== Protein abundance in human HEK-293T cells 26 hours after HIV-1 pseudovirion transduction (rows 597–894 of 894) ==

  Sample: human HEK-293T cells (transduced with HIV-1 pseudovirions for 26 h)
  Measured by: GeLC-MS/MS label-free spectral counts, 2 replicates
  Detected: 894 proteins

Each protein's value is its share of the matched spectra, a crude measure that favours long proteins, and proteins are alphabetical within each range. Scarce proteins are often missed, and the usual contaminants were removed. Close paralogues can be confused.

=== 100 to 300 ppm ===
  ACAT2
  ADAMTS3
  ADAR
  ALDH18A1
  ALKBH5
  ANXA1
  ANXA11
  APEH
  ASCC3
  ASS1
  ATP2A2
  ATP5PD
  ATP6V1A
  ATP6V1B2
  ATP6V1G1
  ATXN2L
  BOP1
  BSG
  BYSL
  CCAR1
  CCDC47
  CD2BP2
  CDC5L
  CIRBP
  CNBP
  CNDP2
  CNOT1
  CNOT9
  CNTRL
  COLGALT1
  COPB2
  COPE
  COPG1
  COPS3
  CORO1B
  CPNE1
  CSTF2
  CSTF3
  CTNNB1
  CTNND1
  CTSD
  CTTN
  CYRIB
  DARS1
  DAZAP1
  DBNL
  DCTPP1
  DDB1
  DDX42
  DDX54
  DDX56
  DENR
  DHX16
  DNAJB1
  DNAJC9
  DNPH1
  DPP3
  DPYSL3
  DSG2
  DYNC1I2
  DYNC1LI1
  EBNA1BP2
  ECI1
  EEA1
  EIF2S3
  EIF3I
  EPB41L2
  ERO1A
  EWSR1
  FABP5
  FHL1
  FKBP10
  FUBP3
  GFM1
  GLOD4
  GNB1
  GNL1
  GNL3
  GOT2
  GPHN
  GRSF1
  GVINP1
  HADHA
  HAX1
  HCFC1
  HDDC3
  HEATR3
  HNRNPH2
  HSD17B4
  HSPH1
  HTATSF1
  HYOU1
  IARS1
  IDH3A
  IGF2BP3
  IMMT
  IPO4
  IQGAP1
  ISYNA1
  ITPA
  KRI1
  LAMC1
  LAP3
  LETM1
  LIN7C
  LMNB2
  LSM4
  MAD1L1
  MAPK1
  MBD3
  MCCC2
  MCM5
  MGME1
  MMAB
  MRFAP1
  MRI1
  MRPL11
  MRPL12
  MRPL17
  MRPS23
  MTAP
  MTHFD1L
  MYBBP1A
  MYCBP2
  NCAPD2
  NCAPH
  NCOA5
  NDC1
  NDUFS1
  NDUFS3
  NKRF
  NOC3L
  NOP16
  NOP2
  NOP53
  NOP58
  NPEPPS
  NQO2
  NSF
  NUDCD2
  NUP155
  NUP35
  PABPC4
  PACSIN2
  PCNT
  PDE12
  PELP1
  PGLS
  PGP
  PHF5A
  PITRM1
  PLIN3
  PNN
  POP1
  PPP1CA
  PPP5C
  PRKAR2A
  PRPF6
  PRRC2A
  PSMB7
  PSMC1
  PSMC5
  PSMD1
  PSMD11
  PSMD14
  PSMD2
  PTPA
  PYCR1
  PYCR2
  QARS1
  RAB11A/RAB11B
  RBM25
  RBM4
  RCC1
  RCN1
  RNASEH2C
  RNF40
  RPL37A
  RPRD1B
  RRP1B
  RRP9
  SAE1
  SAP18
  SART1
  SDHA
  SEC13
  SEC23IP
  SEC31A
  SEPTIN2
  SEPTIN7
  SERBP1
  SERPINB5
  SERPINB6
  SF3A2
  SF3B3
  SLIRP
  SMARCA4
  SNX3
  SNX5
  SNX6
  SRM
  SRP19
  SRRM1
  SRRM2
  SRSF5
  STAU1
  STUB1
  SYMPK
  SYNE1
  TAF15
  TCEA1
  TIMM50
  TNKS1BP1
  TNPO1
  TOMM70
  TPM3
  TRIP6
  TXN
  TXNL1
  U2SURP
  UBTF
  UBXN1
  UNC45A
  UQCRC1
  USO1
  UTP14A
  UTP18
  VDAC1
  VPS35
  WDR77
  XRCC1
  YLPM1
  ZC3H14
  ZNRD2

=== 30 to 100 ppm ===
  ABCF1
  ADD1
  AGPS
  ALYREF
  ASPM
  ATAD3A
  ATP6V1E1
  CCDC144A
  CCDC86
  CHCHD3
  CKMT1A
  CLPTM1
  CLUH
  CSTB
  DARS2
  DDX1
  DDX19A
  DNM1L
  DPYSL2
  DRG1
  EIF2B4
  EIF3B
  EIF3E
  EPB41L3
  ETF1
  FSCN1
  GDI1
  GLA
  GRIPAP1
  GYG1
  HADHB
  HERC2
  ITGB1
  LONP1
  LTA4H
  MAP4
  MDC1
  METAP2
  NUP210
  NUP98
  OAT
  OGT
  PDLIM1
  PMPCA
  POLE
  POLR1A
  QRICH1
  RO60
  RRP12
  SART3
  SCRIB
  SEC23A
  SEPTIN6
  SON
  TCHH
  TJP1
  TOGARAM1
  TOM1
  TOP2A
  TSR1
  UBAP2L
  UGGT1
  UPF1
  ZC3H15